Title: FYTTD1 (UAP56-interacting factor) in Homo sapiens (entries 1 to 272 of 545)

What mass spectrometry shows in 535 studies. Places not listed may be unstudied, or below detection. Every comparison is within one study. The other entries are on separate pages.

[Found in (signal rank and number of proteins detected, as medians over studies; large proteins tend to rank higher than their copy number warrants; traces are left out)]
neurons  rank 880 of 5800 (1 study)
iPSC-derived dopaminergic neurons  rank 1300 of 8800 (1 study)
kidney organoids  rank 890 of 4200 (1 study)
Ishikawa cells  rank 1200 of 6800 (1 study)
double-positive cells  rank 1200 of 5800 (1 study)
D283 Med cells  rank 1600 of 9600 (1 study)
proximal tubular epithelial cells  rank 1300 of 6400 (1 study)
fibroblasts (Homo sapiens with Human betaherpesvirus 5)  rank 1500 of 6900 (1 study)
spleen  rank 1000 of 3200 (1 study)
Hs 578T cells  rank 1400 of 5800 (1 study)
cortical plate  rank 940 of 2600 (1 study)
soleus muscle  rank 1300 of 4700 (2 studies, 730 to 1800)
KYSE-270 cells  rank 1800 of 8300 (1 study)
HFFF-TERT fibroblasts (Homo sapiens with Human betaherpesvirus 5)  rank 1600 of 7000 (2 studies, 1400 to 1900)
medulloblastoma  rank 1800 of 8200 (1 study)
tumor  rank 1600 of 6200 (1 study)
medulloblastoma tumor  rank 1800 of 8300 (1 study)
HFFF2 cells (Homo sapiens with Human betaherpesvirus 5)  rank 1700 of 6800 (1 study)
NCI-H660 cells  rank 2000 of 9500 (1 study)
iPSC-derived neural cells  rank 2000 of 8300 (1 study)
breast  rank 1700 of 5900 (1 study)
iPSC-derived cardiomyocytes  rank 2100 of 8500 (2 studies, 2000 to 2100)
MDA-MB-231-LM2 cells  rank 1700 of 5600 (1 study)
skin tumor  rank 1900 of 6500 (1 study)
SEM cells  rank 2200 of 8100 (1 study)
granulosa cells  rank 1900 of 5700 (1 study)
NALM-6 cells  rank 2200 of 8100 (1 study)
telencephalic organoids  rank 1900 of 5900 (1 study)
prostate cancer cells  rank 2300 of 8400 (2 studies, 2100 to 2400)
subcutaneous adipose tissue  rank 1700 of 4800 (2 studies, 77 to 3400)
breast tumor  rank 1800 of 4700 (4 studies, 1200 to 2200)
Flp-In T-REx 293 cells  rank 2400 of 8300 (1 study)
CD4+CCR6+ T cells  rank 1800 of 5000 (1 study)
RC-K8 cells  rank 2300 of 7800 (1 study)
DAOY cells  rank 2100 of 5900 (2 studies, 1300 to 2800)
BT-474 cells  rank 2400 of 7700 (2 studies, 1300 to 3400)
LS180 cells  rank 2800 of 11000 (1 study)
OCI-Ly1 cells  rank 2400 of 7900 (1 study)
MD55A3 cells  rank 2400 of 7700 (1 study)
NCI-H929 cells  rank 2600 of 8500 (1 study)
LNCaP cells  rank 2200 of 6000 (7 studies, 1300 to 4100)
RKO cells  rank 2400 of 7100 (4 studies, 2300 to 3700)
N/TERT-1 keratinocytes  rank 2400 of 6900 (1 study)
T47D cells  rank 2100 of 5600 (5 studies, 740 to 3500)
iPSC-derived neurons  rank 2400 of 6900 (5 studies, 2100 to 2500)
MIA PaCa-2 cells  rank 2400 of 6900 (4 studies, 2200 to 3200)
luminal progenitor cells  rank 2300 of 5800 (1 study)
MCF7 and T47D cells  rank 2600 of 7400 (1 study)
BT-20 cells  rank 2700 of 8100 (1 study)
BLM cells  rank 2600 of 7700 (1 study)
LNCaP AI cells  rank 2500 of 6700 (1 study)
TT cells  rank 2700 of 8100 (1 study)
T-ALL cells  rank 2600 of 7500 (1 study)
iPSC-derived neuronal cells  rank 2700 of 7600 (1 study)
HFFF2 cells  rank 2500 of 6700 (1 study)
fibroblasts  rank 2600 of 7300 (3 studies, 2200 to 2600)
MCF10A cells  rank 2600 of 7200 (5 studies, 1200 to 4800)
CD4+ T cells  rank 2700 of 7700 (2 studies, 2400 to 3000)
fibroblasts (Homo sapiens with Murine respirovirus)  rank 2600 of 7300 (1 study)
COR-L24 cells  rank 2900 of 8500 (1 study)
ARPE-19 cells  rank 2800 of 8300 (1 study)
RPMI-8226 cells  rank 2400 of 6200 (2 studies, 2200 to 2700)
induced neurons  rank 2700 of 7600 (3 studies, 2500 to 2800)
cultured breast cell line  rank 2600 of 6900 (1 study)
HT-1080 cells  rank 2800 of 8200 (3 studies, 2300 to 3200)
fibroblasts (Homo sapiens with human cytomegalovirus)  rank 2600 of 6600 (1 study)
iPSC-derived cardioids  rank 2100 of 4600 (1 study)
cardiac organoids  rank 2000 of 3900 (1 study)
dentate gyrus  rank 2200 of 4900 (1 study)
neural progenitor cells  rank 2700 of 7300 (3 studies, 1400 to 3600)
iPSC-derived midbrain progenitor cells  rank 2600 of 6700 (1 study)
Merkel cell carcinoma xenograft tumor (Homo sapiens with Mus musculus)  rank 3300 of 11000 (1 study)
SK-MEL-28 cells  rank 2700 of 7000 (2 studies, 1200 to 4200)
KM12 cells  rank 2400 of 5500 (2 studies, 2100 to 2700)
SNU-C5 cells (Homo sapiens with Escherichia coli)  rank 3100 of 9100 (1 study)
skeletal muscle  rank 2200 of 4400 (2 studies, 2100 to 2200)
KCNR cells  rank 3100 of 8700 (1 study)
kidney tubular epithelial cells  rank 3200 of 9200 (1 study)
ventricular zone  rank 1700 of 2600 (1 study)
22Rv1 cells  rank 2600 of 6000 (5 studies, 2000 to 3200)
U-937 cells  rank 2500 of 5800 (3 studies, 1700 to 3700)
RCC4 cells  rank 2600 of 6300 (1 study)
naive T cells  rank 2500 of 5400 (1 study)
SNU-C5 cells  rank 3000 of 8000 (1 study)
PSN1 cells  rank 3200 of 8900 (1 study)
HFFF-TERT fibroblasts (Homo sapiens with human cytomegalovirus)  rank 2600 of 5800 (1 study)
K562 cells  rank 2800 of 7000 (15 studies, middle half 2500 to 3400)
vertebra bone marrow  rank 2500 of 5400 (1 study)
WaGa cells (Homo sapiens with Merkel cell polyomavirus)  rank 2200 of 4200 (1 study)
melanoma tumor  rank 1800 of 2700 (1 study)
iPSC-derived astrocytes (Homo sapiens with JC polyomavirus)  rank 3000 of 7600 (1 study)
cerebral organoids  rank 2800 of 6500 (6 studies, 1600 to 3800)
hepatic stellate cells  rank 2800 of 6400 (1 study)
left ventricle  rank 2900 of 6700 (2 studies, 2600 to 3200)
AC16 cells  rank 2800 of 6500 (2 studies, 1200 to 4500)
BJ-5ta cells  rank 2900 of 6400 (1 study)
HUVEC  rank 3300 of 8500 (3 studies, 3100 to 3700)
AC16 cells (Homo sapiens with Severe acute respiratory syndrome coronavirus 2)  rank 2400 of 4400 (1 study)
pancreas  rank 2300 of 4100 (2 studies, 1200 to 3400)
Purkinje cells  rank 2100 of 3400 (1 study)
MCF-7 cells  rank 3000 of 7000 (14 studies, middle half 2700 to 3700)
gastric cancer cell lines  rank 3100 of 7500 (1 study)
frontal lobe  rank 2000 of 3000 (1 study)
SK-BR-3 cells  rank 2700 of 5700 (2 studies, 1800 to 3700)
lung endothelial cells  rank 3400 of 8500 (1 study)
iPSC-derived cardiac cells  rank 3000 of 6800 (1 study)
T2 cells  rank 2500 of 4700 (1 study)
liver endothelial cells  rank 3400 of 8400 (1 study)
oral squamous cell carcinoma  rank 2500 of 4600 (1 study)
brain endothelial cells  rank 3400 of 8500 (1 study)
leukemic stem/progenitor cells  rank 3300 of 7800 (1 study)
neural stem cells  rank 3400 of 8400 (2 studies)
kidney endothelial cells  rank 3400 of 8500 (1 study)
TIG-3 cells  rank 3000 of 6700 (1 study)
skin organoid epidermis  rank 3100 of 7100 (1 study)
SK-N-BE(2) cells  rank 2800 of 5700 (2 studies, 1800 to 3800)
MDA-MB-231 cells  rank 3000 of 6300 (14 studies, middle half 2600 to 3500)
blood outgrowth endothelial cells  rank 3400 of 8300 (1 study)
glioma stem cells  rank 3100 of 7000 (3 studies, 2500 to 4000)
testis  rank 2800 of 5700 (1 study)
valve interstitial cells  rank 3300 of 7600 (1 study)
pancreatic neuroendocrine neoplasm  rank 3100 of 7000 (1 study)
PL-21 cells  rank 2800 of 5700 (1 study)
mesenchymal stem cells  rank 3100 of 6900 (2 studies, 3000 to 3300)
iPSC-derived podocytes  rank 2200 of 3400 (1 study)
MEG-01 cells  rank 3200 of 7300 (2 studies, 3100 to 3300)
U2OS cells  rank 3200 of 7000 (8 studies, middle half 2900 to 4100)
MV4-11 cells  rank 3300 of 7400 (3 studies, 2500 to 3800)
iPSC-derived cortical neurons  rank 2800 of 5500 (2 studies, 2500 to 3100)
ERα-CALUX cells  rank 2600 of 4700 (1 study)
aortic endothelial cells  rank 3600 of 8600 (1 study)
heart left ventricle  rank 3200 of 6800 (2 studies, 3100 to 3200)
IMR-90 cells  rank 3300 of 7500 (1 study)
bronchial epithelial cells  rank 2400 of 3700 (1 study)
pancreatic islets  rank 3200 of 6900 (1 study)
ABC-1 cells  rank 2200 of 3300 (1 study)
liver sinusoidal endothelial cells  rank 3200 of 6800 (1 study)
cortical organoids  rank 2700 of 4800 (3 studies, 2300 to 2900)
iPSC-derived endothelial cells  rank 3200 of 6700 (1 study)
HEK293T cells  rank 3300 of 7300 (15 studies, middle half 2900 to 4400)
HEL92.1.7 cells  rank 3000 of 5800 (1 study)
RD cells  rank 3500 of 7700 (2 studies, 2600 to 4300)
SUM159PT cells  rank 3200 of 6400 (3 studies, 1100 to 3500)
HFF-1 cells  rank 3400 of 7200 (2 studies, 2800 to 3900)
hESC-derived organoids  rank 3300 of 7200 (1 study)
PC-3 cells  rank 3300 of 6900 (7 studies, 1500 to 5000)
cancer-associated fibroblasts  rank 3300 of 6700 (2 studies, 2600 to 3900)
heart  rank 2600 of 4400 (2 studies, 2500 to 2700)
WM239A cells  rank 3400 of 7200 (1 study)
SK-MEL-147 cells  rank 3600 of 8000 (1 study)
NCI-H1568 cells  rank 3400 of 7200 (1 study)
embryonic stem cells  rank 3400 of 7100 (6 studies, 1800 to 5000)
cardiac endothelial cells  rank 3700 of 8400 (1 study)
KMS-34 cells  rank 2800 of 4700 (1 study)
skin  rank 2900 of 5200 (1 study)
cholangiocytes  rank 3500 of 7500 (1 study)
iPSC-derived astrocytes  rank 3300 of 6800 (4 studies, 1900 to 4700)
A431 cells  rank 3600 of 8000 (2 studies, 3500 to 3700)
keratinocytes  rank 2700 of 4400 (2 studies, 2100 to 3300)
AGS cells  rank 3000 of 5300 (3 studies, 2000 to 3100)
BT-549 cells  rank 3500 of 7200 (2 studies, 3000 to 3900)
HaCaT cells  rank 3500 of 7100 (4 studies, 2400 to 4100)
endothelial colony forming cells  rank 3800 of 8300 (1 study)
cerebral cortex  rank 3100 of 5600 (1 study)
rectal cancer  rank 2600 of 4000 (1 study)
foreskin fibroblasts  rank 3500 of 7200 (1 study)
glioblastoma cells  rank 3500 of 7200 (3 studies, 1900 to 3700)
dermal microvascular endothelial cells  rank 3400 of 6700 (2 studies, 3300 to 3500)
UM-UC-3 cells  rank 3000 of 5200 (1 study)
CuFi-5 cells  rank 2500 of 3700 (1 study)
NCI-H1975 cells  rank 3700 of 7900 (1 study)
Calu-3 cells  rank 3600 of 7400 (2 studies, 3300 to 3900)
prostate cancer organoids  rank 3500 of 7100 (1 study)
monocyte-derived macrophages  rank 3200 of 5800 (3 studies, 3000 to 3700)
exocrine pancreas  rank 3400 of 6700 (1 study)
BE(2)-C cells  rank 3600 of 7400 (1 study)
liver  rank 3600 of 7500 (2 studies, 3200 to 4100)
memory T cells  rank 3100 of 5500 (1 study)
HFF-1 cells (Homo sapiens with Human betaherpesvirus 5)  rank 3000 of 5100 (1 study)
GP2d cells  rank 3300 of 6200 (1 study)
MRC-5 cells (Homo sapiens with Simian adenovirus Y25 with Severe acute respiratory syndrome coronavirus 2)  rank 3300 of 5900 (1 study)
low-grade serous ovarian carcinoma cell lines  rank 3100 of 5500 (1 study)
SKOV3-IP1 cells  rank 3400 of 6300 (1 study)
HEK293 cells  rank 3700 of 7500 (19 studies, middle half 2800 to 4400)
SU.86.86 cells  rank 3800 of 7900 (1 study)
MFM223 and MDA-MB-231 cells  rank 3500 of 6900 (1 study)
articular chondrocytes  rank 3600 of 7200 (1 study)
OVCAR-3 cells  rank 4000 of 8700 (2 studies, 3600 to 4300)
KM12L4a cells  rank 3200 of 5600 (1 study)
lung  rank 4200 of 9800 (2 studies, 3100 to 5400)
cultured cancer cells  rank 3900 of 8300 (1 study)
peripheral blood leukemia cells  rank 3200 of 5700 (2 studies, 2800 to 3700)
Ramos cells  rank 3200 of 5500 (4 studies, 2400 to 3600)
OECM-1 cells  rank 3500 of 6700 (1 study)
Calu-3 cells (Homo sapiens with Severe acute respiratory syndrome coronavirus 2)  rank 3700 of 7400 (3 studies, 2500 to 4100)
LM2 cells  rank 3700 of 7400 (1 study)
microglia  rank 3700 of 7200 (1 study)
osteoblasts  rank 3700 of 7100 (1 study)
HT-29 cells  rank 4000 of 8300 (4 studies, 2200 to 4100)
melanoma  rank 3400 of 6100 (2 studies, 3300 to 3500)
metastatic pancreatic ductal adenocarcinoma tumor  rank 3700 of 7000 (1 study)
PANC-1 cells  rank 4000 of 8200 (2 studies, 3800 to 4200)
gingival fibroblasts (Homo sapiens with Human alphaherpesvirus 1)  rank 3200 of 5200 (1 study)
kidney tubules  rank 3100 of 5000 (1 study)
LGG275 astrocytoma cells  rank 3200 of 5300 (1 study)
SCC13 cells  rank 2900 of 4400 (1 study)
KURAMOCHI cells  rank 3100 of 5100 (1 study)
HaCaT cells (Homo sapiens with Human alphaherpesvirus 1)  rank 3400 of 5800 (1 study)
THP-1 macrophages  rank 3300 of 5600 (3 studies, 3000 to 3900)
VCaP cells  rank 3500 of 6300 (2 studies, 2700 to 4400)
UT-7 cells  rank 3400 of 5900 (1 study)
peripheral blood leukocytes  rank 2800 of 4100 (1 study)
induced pluripotent stem cells  rank 4000 of 7900 (10 studies, middle half 3500 to 4100)
bone marrow mesenchymal stem cells  rank 3800 of 7100 (1 study)
HK-2 cells (Homo sapiens with Severe acute respiratory syndrome coronavirus 2)  rank 2900 of 4300 (1 study)
dermal fibroblasts  rank 3500 of 6200 (4 studies, 1800 to 4200)
T-REx-293 cells  rank 4200 of 8900 (1 study)
SK-N-BE(2)-C cells  rank 3100 of 4700 (1 study)
A375 cells  rank 3800 of 7400 (4 studies, 2400 to 4100)
THP-1 cells  rank 3500 of 6200 (2 studies, 3100 to 4000)
MRC-5 cells  rank 3500 of 5900 (1 study)
JJN-3 cells  rank 4100 of 8400 (1 study)
lentoid bodies  rank 4200 of 8700 (1 study)
peripheral blood mononuclear cells  rank 3600 of 6300 (3 studies, 2400 to 3700)
A375R cells  rank 3400 of 5600 (1 study)
PEO1 cells  rank 3600 of 6300 (1 study)
choroid plexus organoids  rank 3600 of 6300 (1 study)
SW620 cells  rank 3900 of 7200 (2 studies, 3100 to 4600)
iPSC-derived microglia  rank 3700 of 6700 (2 studies, 3500 to 3900)
embryoid bodies  rank 3900 of 7200 (1 study)
pancreatic tumor  rank 4200 of 8200 (2 studies, 4100 to 4300)
EGI-1 cells  rank 3500 of 5800 (1 study)
Jurkat cells  rank 4000 of 7500 (5 studies, 2300 to 5100)
PNT1A cells  rank 3400 of 5300 (1 study)
colorectal tumor  rank 4600 of 10000 (1 study)
pericytes  rank 3700 of 6500 (1 study)
mammary xenograft tumor (Homo sapiens with Mus musculus)  rank 4200 of 8100 (1 study)
iPSC-derived retinal pigment epithelium  rank 4100 of 7600 (1 study)
ovarian tumor  rank 4000 of 7300 (3 studies, 2700 to 4800)
iPSC-derived macrophages  rank 4000 of 7200 (2 studies, 2200 to 5700)
Huh7 cells  rank 4100 of 7600 (7 studies, 3600 to 4900)
brain organoids (Homo sapiens with Oropouche virus)  rank 3400 of 5200 (1 study)
astrocytes  rank 3500 of 5600 (1 study)
1321N1 cells  rank 4900 of 11000 (1 study)
mobilized peripheral blood CD34+ cells  rank 4300 of 8300 (1 study)
SD-1 cells  rank 3600 of 5700 (1 study)
tonsil  rank 3400 of 5000 (1 study)
HMy2.C1R cells  rank 4200 of 7700 (1 study)
OCI-AML2 cells  rank 3500 of 5200 (2 studies, 3000 to 3900)
SH-SY5Y cells  rank 4300 of 8000 (10 studies, middle half 3800 to 4400)
SW480 cells  rank 4300 of 7900 (5 studies, 3500 to 4500)
esophagus  rank 3700 of 5800 (3 studies, 2200 to 3900)
HL-60 cells  rank 3600 of 5700 (1 study)
KG-1a cells  rank 3700 of 6000 (1 study)
stem cell-derived cerebral organoids  rank 3600 of 5600 (1 study)
H4 cells  rank 3500 of 5100 (1 study)
HAP1 cells  rank 4100 of 7100 (9 studies, middle half 3800 to 4200)
HCT-15 cells  rank 3600 of 5400 (1 study)
ovarian clear cell carcinoma cells  rank 3800 of 6100 (1 study)
retinal pigment epithelium  rank 4100 of 7100 (1 study)
astrocytes (Homo sapiens with Human immunodeficiency virus 1 with Severe acute respiratory syndrome coronavirus 2)  rank 3700 of 5600 (1 study)
Caco-2 cells  rank 4000 of 6800 (3 studies, 3200 to 4400)
MEL202 R625G-DEG cells  rank 4400 of 7900 (1 study)
white matter  rank 4100 of 6900 (1 study)
MAST109 cells  rank 4600 of 8700 (1 study)
MDA-MB-468 cells  rank 4000 of 6700 (3 studies, 1400 to 4100)
SW1463 cells  rank 4600 of 8600 (1 study)
H441 cells  rank 4300 of 7700 (2 studies, 4200 to 4500)
prefrontal cortex  rank 4600 of 8500 (1 study)
Huh7 cells (Homo sapiens with MERS coronavirus)  rank 4100 of 6900 (1 study)
HCT116 cells  rank 4100 of 6700 (9 studies, middle half 3700 to 4700)
astrocytes (Homo sapiens with Severe acute respiratory syndrome coronavirus 2)  rank 3700 of 5600 (1 study)